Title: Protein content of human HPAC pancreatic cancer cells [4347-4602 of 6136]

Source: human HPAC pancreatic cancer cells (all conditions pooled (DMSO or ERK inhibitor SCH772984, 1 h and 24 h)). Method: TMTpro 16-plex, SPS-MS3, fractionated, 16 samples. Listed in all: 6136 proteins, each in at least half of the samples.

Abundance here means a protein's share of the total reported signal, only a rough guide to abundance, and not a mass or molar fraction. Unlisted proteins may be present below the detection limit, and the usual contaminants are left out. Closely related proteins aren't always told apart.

Evolutionarily conserved signaling intermediate in Toll pathway, mitochondrial (ECSIT): 13 ppm; Microtubule-associated protein 1A (MAP1A): 13 ppm; Vacuolar-sorting protein SNF8 (SNF8): 13 ppm; Pleckstrin homology domain-containing family A member 2 (PLEKHA2): 13 ppm; Serine/Arginine-related protein 53 (RSRC1): 13 ppm; Vitamin K epoxide reductase complex subunit 1 (VKORC1): 13 ppm; Germinal-center associated nuclear protein (MCM3AP): 13 ppm; Cytochrome c oxidase assembly factor 6 homolog (COA6): 13 ppm; NADP-dependent malic enzyme, mitochondrial (ME3): 13 ppm; AN1-type zinc finger protein 1 (ZFAND1): 13 ppm; RWD domain-containing protein 1 (RWDD1): 13 ppm; Activating transcription factor 7-interacting protein 1 (ATF7IP): 13 ppm; General transcription factor IIH subunit 2-like protein (GTF2H2C/GTF2H2): 13 ppm; ATP synthase subunit s, mitochondrial (DMAC2L): 13 ppm; Zinc finger protein 24 (ZNF24): 13 ppm.
Rotatin (RTTN): 13 ppm; Protein YIF1A (YIF1A): 13 ppm; RAC-alpha serine/threonine-protein kinase (AKT1): 13 ppm; Tight junction protein ZO-3 (TJP3): 13 ppm; Sentrin-specific protease 3 (SENP3): 13 ppm; Periphilin-1 (PPHLN1): 13 ppm; 3-keto-steroid reductase/17-beta-hydroxysteroid dehydrogenase 7 (HSD17B7): 13 ppm; E3 ubiquitin-protein ligase TRIM31 (TRIM31): 13 ppm; COMM domain-containing protein 1 (COMMD1): 13 ppm; GATOR2 complex protein MIOS (MIOS): 12 ppm; E3 ubiquitin-protein ligase RNF10 (RNF10): 12 ppm; Plakophilin-4 (PKP4): 12 ppm; RNA polymerase II elongation factor ELL (ELL): 12 ppm; Voltage-dependent calcium channel subunit alpha-2/delta-1 (CACNA2D1): 12 ppm; Probable ATP-dependent RNA helicase DHX35 (DHX35): 12 ppm.
Actin-binding LIM protein 3 (ABLIM3): 12 ppm; Transcription factor ETV6 (ETV6): 12 ppm; Transmembrane protein 222 (TMEM222): 12 ppm; Peptidyl-prolyl cis-trans isomerase FKBP7 (FKBP7): 12 ppm; S1 RNA-binding domain-containing protein 1 (SRBD1): 12 ppm; Non-structural maintenance of chromosomes element 4 homolog A (NSMCE4A): 12 ppm; 3-oxoacyl-[acyl-carrier-protein] synthase, mitochondrial (OXSM): 12 ppm; Tumor necrosis factor receptor superfamily member 3 (LTBR): 12 ppm; Palmitoyltransferase ZDHHC13 (ZDHHC13): 12 ppm; Merlin (NF2): 12 ppm; E3 ubiquitin-protein ligase SH3RF1 (SH3RF1): 12 ppm; Dual specificity protein phosphatase 23 (DUSP23): 12 ppm; Programmed cell death protein 2 (PDCD2): 12 ppm; Mothers against decapentaplegic homolog 5 (SMAD5): 12 ppm; Trefoil factor 2 (TFF2): 12 ppm.
CDK5 regulatory subunit-associated protein 2 (CDK5RAP2): 12 ppm; Quinone oxidoreductase-like protein 1 (CRYZL1): 12 ppm; BRI3-binding protein (BRI3BP): 12 ppm; Microsomal glutathione S-transferase 2 (MGST2): 12 ppm; Ubiquitin carboxyl-terminal hydrolase 40 (USP40): 12 ppm; m-AAA protease-interacting protein 1, mitochondrial (MAIP1): 12 ppm; Large ribosomal subunit protein bL33m (MRPL33): 12 ppm; Ubiquitin carboxyl-terminal hydrolase 11 (USP11): 12 ppm; Proteasome assembly chaperone 1 (PSMG1): 12 ppm; Netrin-4 (NTN4): 12 ppm; Ribonuclease 3 (DROSHA): 12 ppm; Trophoblast glycoprotein (TPBG): 12 ppm; Mitochondrial import receptor subunit TOM20 homolog (TOMM20): 12 ppm; FH1/FH2 domain-containing protein 1 (FHOD1): 12 ppm; E3 ubiquitin-protein ligase RNF123 (RNF123): 12 ppm.
Myeloid-associated differentiation marker (MYADM): 12 ppm; H/ACA ribonucleoprotein complex non-core subunit NAF1 (NAF1): 12 ppm; Interleukin-6 receptor subunit beta (IL6ST): 12 ppm; Protein KIBRA (WWC1): 12 ppm; 7-methylguanosine phosphate-specific 5'-nucleotidase (NT5C3B): 12 ppm; Zinc finger protein 281 (ZNF281): 12 ppm; Phospholipid phosphatase 1 (PLPP1): 12 ppm; Cyclin-T1 (CCNT1): 12 ppm; Suppressor of IKBKE 1 (SIKE1): 12 ppm; 3',5'-cyclic-AMP phosphodiesterase 4D (PDE4D): 12 ppm; HEAT repeat-containing protein 6 (HEATR6): 12 ppm; Glypican-4 (GPC4): 12 ppm; High mobility group nucleosome-binding domain-containing protein 4 (HMGN4): 12 ppm; Distal membrane-arm assembly complex protein 1 (DMAC1): 12 ppm; Diphosphoinositol polyphosphate phosphohydrolase 1 (NUDT3): 12 ppm.
VIP36-like protein (LMAN2L): 12 ppm; NADH dehydrogenase [ubiquinone] 1 beta subcomplex subunit 4 (NDUFB4): 12 ppm; Dickkopf-related protein 1 (DKK1): 12 ppm; Inositol polyphosphate 5-phosphatase K (INPP5K): 12 ppm; Ubiquitin carboxyl-terminal hydrolase MINDY-2 (MINDY2): 12 ppm; Son of sevenless homolog 1 (SOS1): 12 ppm; Mitochondrial fission regulator 1 (MTFR1): 12 ppm; Mitochondrial import inner membrane translocase subunit Tim8 A (TIMM8A): 12 ppm; RAF proto-oncogene serine/threonine-protein kinase (RAF1): 12 ppm; Uncharacterized protein C3orf38 (C3orf38): 12 ppm; Guanine nucleotide-binding protein G(q) subunit alpha (GNAQ): 12 ppm; Prostamide/prostaglandin F synthase (PRXL2B): 12 ppm; Pantothenate kinase 2, mitochondrial (PANK2): 12 ppm; Protein HID1 (HID1): 12 ppm; Regulator of microtubule dynamics protein 2 (RMDN2): 12 ppm.
Proton-coupled zinc antiporter SLC30A9, mitochondrial (SLC30A9): 12 ppm; U2 small nuclear ribonucleoprotein auxiliary factor 35 kDa subunit-related protein 2 (ZRSR2/ZRSR2P1): 12 ppm; RNA polymerase II subunit A C-terminal domain phosphatase SSU72 (SSU72): 12 ppm; Serine/threonine-protein kinase tousled-like 1 (TLK1): 12 ppm; UBX domain-containing protein 6 (UBXN6): 12 ppm; PHD and RING finger domain-containing protein 1 (PHRF1): 12 ppm; Checkpoint protein HUS1 (HUS1): 12 ppm; Inactive tyrosine-protein kinase 7 (PTK7): 12 ppm; LYR motif-containing protein 1 (LYRM1): 12 ppm; Tumor necrosis factor receptor superfamily member EDAR (EDAR): 12 ppm; KH homology domain-containing protein 4 (KHDC4): 12 ppm; Protein TMED8 (TMED8): 12 ppm; Pyroglutamyl-peptidase 1 (PGPEP1): 12 ppm; Integrator complex subunit 11 (INTS11): 12 ppm; snRNA-activating protein complex subunit 4 (SNAPC4): 12 ppm.
UPF0488 protein C8orf33 (C8orf33): 12 ppm; DNA replication complex GINS protein PSF1 (GINS1): 12 ppm; Receptor expression-enhancing protein 6 (REEP6): 12 ppm; Fatty acid 2-hydroxylase (FA2H): 12 ppm; Zinc finger protein 706 (ZNF706): 12 ppm; Mitogen-activated protein kinase kinase kinase 5 (MAP3K5): 12 ppm; CKLF-like MARVEL transmembrane domain-containing protein 7 (CMTM7): 12 ppm; Macoilin (MACO1): 12 ppm; Metalloproteinase inhibitor 2 (TIMP2): 12 ppm; Delta(14)-sterol reductase TM7SF2 (TM7SF2): 12 ppm; Transmembrane protein 50A (TMEM50A): 12 ppm; Ephrin type-B receptor 4 (EPHB4): 12 ppm; FGFR1 oncogene partner 2 (FGFR1OP2): 12 ppm; Programmed cell death protein 2-like (PDCD2L): 12 ppm; 1-acyl-sn-glycerol-3-phosphate acyltransferase gamma (AGPAT3): 12 ppm.
Neuropilin-1 (NRP1): 12 ppm; Ribokinase (RBKS): 12 ppm; Interferon regulatory factor 9 (IRF9): 12 ppm; Zinc finger protein 346 (ZNF346): 12 ppm; 5'-nucleotidase domain-containing protein 3 (NT5DC3): 12 ppm; WD repeat-containing protein 89 (WDR89): 12 ppm; Large ribosomal subunit protein bL27m (MRPL27): 12 ppm; Vacuolar ATPase assembly integral membrane protein VMA21 (VMA21): 12 ppm; Cytochrome c oxidase assembly protein COX19 (COX19): 12 ppm; Cyclic AMP-dependent transcription factor ATF-7 (ATF7): 12 ppm; SOSS complex subunit C (INIP): 12 ppm; Cell death regulator Aven (AVEN): 12 ppm; Phosphatidate cytidylyltransferase 2 (CDS2): 12 ppm; ARF GTPase-activating protein GIT1 (GIT1): 12 ppm; Adhesion G-protein coupled receptor G1 (ADGRG1): 12 ppm.
Mitochondrial import inner membrane translocase subunit Tim29 (TIMM29): 12 ppm; Protein mono-ADP-ribosyltransferase PARP12 (PARP12): 12 ppm; Protein FMC1 homolog (FMC1): 12 ppm; Lysine-specific demethylase 9 (RSBN1): 11 ppm; Zinc finger protein 280C (ZNF280C): 11 ppm; Sterile alpha motif domain-containing protein 9-like (SAMD9L): 11 ppm; Exonuclease 3'-5' domain-containing protein 2 (EXD2): 11 ppm; Nurim (NRM): 11 ppm; Desmocollin-2 (DSC2): 11 ppm; Deoxyguanosine kinase, mitochondrial (DGUOK): 11 ppm; KN motif and ankyrin repeat domain-containing protein 2 (KANK2): 11 ppm; Protein misato homolog 1 (MSTO1): 11 ppm; Influenza virus NS1A-binding protein (IVNS1ABP): 11 ppm; Distal membrane-arm assembly complex protein 2 (DMAC2): 11 ppm; Activating signal cointegrator 1 complex subunit 1 (ASCC1): 11 ppm.
KICSTOR complex protein SZT2 (SZT2): 11 ppm; RAD51-associated protein 1 (RAD51AP1): 11 ppm; DDB1- and CUL4-associated factor 10 (DCAF10): 11 ppm; Trafficking protein particle complex subunit 2B (TRAPPC2B/TRAPPC2): 11 ppm; Small ribosomal subunit protein uS14m (MRPS14): 11 ppm; Mediator of RNA polymerase II transcription subunit 23 (MED23): 11 ppm; TBC1 domain family member 20 (TBC1D20): 11 ppm; Membrane-bound glycerophospholipid O-acyltransferase 1 (MBOAT1): 11 ppm; Galactose-1-phosphate uridylyltransferase (GALT): 11 ppm; Type-1 angiotensin II receptor-associated protein (AGTRAP): 11 ppm; Histone deacetylase 7 (HDAC7): 11 ppm; Carboxyl-terminal PDZ ligand of neuronal nitric oxide synthase protein (NOS1AP): 11 ppm; Sin3 histone deacetylase corepressor complex component SDS3 (SUDS3): 11 ppm; PDZ domain-containing protein GIPC2 (GIPC2): 11 ppm; Cytosolic iron-sulfur assembly component 2B (CIAO2B): 11 ppm.
Mitogen-activated protein kinase kinase kinase kinase 3 (MAP4K3): 11 ppm; Alpha- and gamma-adaptin-binding protein p34 (AAGAB): 11 ppm; DISP complex protein LRCH3 (LRCH3): 11 ppm; Cathepsin E (CTSE): 11 ppm; Serine/threonine-protein phosphatase PP1-gamma catalytic subunit (PPP1CC): 11 ppm; Phenylalanine--tRNA ligase, mitochondrial (FARS2): 11 ppm; Transcription factor TFIIIB component B'' homolog (BDP1): 11 ppm; Mitogen-activated protein kinase kinase kinase 6 (MAP3K6): 11 ppm; E3 ubiquitin-protein ligase CBL-C (CBLC): 11 ppm; Transcription termination factor 3, mitochondrial (MTERF3): 11 ppm; 5-aminolevulinate synthase, non-specific, mitochondrial (ALAS1): 11 ppm; Inhibitor of growth protein 1 (ING1): 11 ppm; Active regulator of SIRT1 (RPS19BP1): 11 ppm; Innate immunity activator protein (INAVA): 11 ppm; Polyadenylate-binding protein-interacting protein 2 (PAIP2): 11 ppm.
Phosphatidylinositol 4-kinase beta (PI4KB): 11 ppm; Retinitis pigmentosa 9 protein (RP9): 11 ppm; DnaJ homolog subfamily C member 1 (DNAJC1): 11 ppm; Protein C10 (C12orf57): 11 ppm; Syntaxin-4 (STX4): 11 ppm; Integrator complex subunit 10 (INTS10): 11 ppm; Putative hydroxypyruvate isomerase (HYI): 11 ppm; Zinc finger and BTB domain-containing protein 7A (ZBTB7A): 11 ppm; Probable ATP-dependent RNA helicase DDX28 (DDX28): 11 ppm; Dol-P-Man:Man(5)GlcNAc(2)-PP-Dol alpha-1,3-mannosyltransferase (ALG3): 11 ppm; Target of rapamycin complex subunit LST8 (MLST8): 11 ppm; Maspardin (SPG21): 11 ppm; Nuclear envelope integral membrane protein 1 (NEMP1): 11 ppm; tRNA dimethylallyltransferase (TRIT1): 11 ppm; Zinc transporter 6 (SLC30A6): 11 ppm.
Histone-lysine N-methyltransferase, H3 lysine-36 specific (NSD1): 11 ppm; TBC1 domain family member 24 (TBC1D24): 11 ppm; Epsin-2 (EPN2): 11 ppm; Speckle targeted PIP5K1A-regulated poly(A) polymerase (TUT1): 11 ppm; Arginine-glutamic acid dipeptide repeats protein (RERE): 11 ppm; Ethanolaminephosphotransferase 1 (SELENOI): 11 ppm; Galectin-8 (LGALS8): 11 ppm; E3 ubiquitin-protein ligase RNF149 (RNF149): 11 ppm; Triacylglycerol hydrolase DDHD2 (DDHD2): 11 ppm; DNA-directed RNA polymerases I, II, and III subunit RPABC4 (POLR2K): 11 ppm; 2-5A-dependent ribonuclease (RNASEL): 11 ppm; Ubiquitin-conjugating enzyme E2 R1 (CDC34): 11 ppm; Tubulin-specific chaperone C (TBCC): 11 ppm; FAS-associated death domain protein (FADD): 11 ppm; Large ribosomal subunit protein mL42 (MRPL42): 11 ppm.
MOB kinase activator 2 (MOB2): 11 ppm; cAMP-dependent protein kinase catalytic subunit beta (PRKACB): 11 ppm; Procathepsin L (CTSL): 11 ppm; NTF2-related export protein 1 (NXT1): 11 ppm; Mitochondrial ribosome-associated GTPase 2 (MTG2): 11 ppm; Centromere protein H (CENPH): 11 ppm; N-acetyllactosaminide beta-1,3-N-acetylglucosaminyltransferase 2 (B3GNT2): 11 ppm; Iron-sulfur cluster assembly 2 homolog, mitochondrial (ISCA2): 11 ppm; Striatin-interacting protein 2 (STRIP2): 11 ppm; Vesicle transport through interaction with t-SNAREs homolog 1A (VTI1A): 11 ppm; Protein cordon-bleu (COBL): 11 ppm; DDB1- and CUL4-associated factor 16 (DCAF16): 11 ppm; Phosphatidylglycerophosphatase and protein-tyrosine phosphatase 1 (PTPMT1): 11 ppm; Integrin beta-like protein 1 (ITGBL1): 11 ppm; Trimethylguanosine synthase (TGS1): 11 ppm.
LIM domain-containing protein ajuba (AJUBA): 11 ppm; Transcription initiation factor IIA subunit 1 (GTF2A1): 11 ppm; Arf-GAP with GTPase, ANK repeat and PH domain-containing protein 3 (AGAP3): 11 ppm; Serine palmitoyltransferase 3 (SPTLC3): 11 ppm; Brefeldin A-inhibited guanine nucleotide-exchange protein 3 (ARFGEF3): 11 ppm; Transmembrane protein 14C (TMEM14C): 11 ppm; BLOC-2 complex member HPS3 (HPS3): 11 ppm; Protein-L-isoaspartate O-methyltransferase domain-containing protein 1 (PCMTD1): 11 ppm; NADH dehydrogenase [ubiquinone] 1 subunit C2 (NDUFC2/NDUFC2-KCTD14): 11 ppm; Ganglioside-induced differentiation-associated protein 1 (GDAP1): 11 ppm; Ribonuclease P protein subunit p29 (POP4): 11 ppm; Ribonucleoside-diphosphate reductase subunit M2 B (RRM2B): 11 ppm; Zinc finger MYND domain-containing protein 11 (ZMYND11): 11 ppm; Cytochrome P450 4F12 (CYP4F12): 11 ppm; Mitochondrial amidoxime reducing component 2 (MTARC2): 11 ppm.
TLC domain-containing protein 1 (TLCD1): 11 ppm; Retinoic acid receptor RXR-alpha (RXRA): 11 ppm; Torsin-1A (TOR1A): 11 ppm; E3 ubiquitin-protein ligase PPP1R11 (PPP1R11): 11 ppm; Myocardin-related transcription factor A (MRTFA): 11 ppm; RNA demethylase ALKBH5 (ALKBH5): 11 ppm; Ankyrin repeat domain-containing protein 27 (ANKRD27): 11 ppm; Serine racemase (SRR): 11 ppm; Mth938 domain-containing protein (AAMDC): 11 ppm; Conserved oligomeric Golgi complex subunit 6 (COG6): 11 ppm; Dol-P-Man:Man(7)GlcNAc(2)-PP-Dol alpha-1,6-mannosyltransferase (ALG12): 11 ppm; Zinc finger protein 581 (ZNF581): 11 ppm; Choline/ethanolaminephosphotransferase 1 (CEPT1): 11 ppm; Lipid droplet-associated hydrolase (LDAH): 11 ppm; Oxidized purine nucleoside triphosphate hydrolase (NUDT1): 11 ppm.
Zinc finger protein 593 (ZNF593): 11 ppm.